# Macaca fascicularis VAPB, Macaca fascicularis brain cDNA clone: QflA-18917, similar to human VAMP (vesicle-associated membrane protein)-associatedprotein B and C (VAPB), mRNA, RefSeq: NM_004738.3

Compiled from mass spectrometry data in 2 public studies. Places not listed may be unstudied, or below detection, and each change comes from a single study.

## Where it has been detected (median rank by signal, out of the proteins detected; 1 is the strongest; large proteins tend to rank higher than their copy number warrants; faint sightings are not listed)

spinal cord [no. 490 of 5200 (1 study)]
cerebral cortex [no. 520 of 5300 (1 study)]

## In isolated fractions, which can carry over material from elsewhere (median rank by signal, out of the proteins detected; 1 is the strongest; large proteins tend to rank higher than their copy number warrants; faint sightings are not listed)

cerebral cortex, synaptosomes [no. 780 of 7900 (1 study)]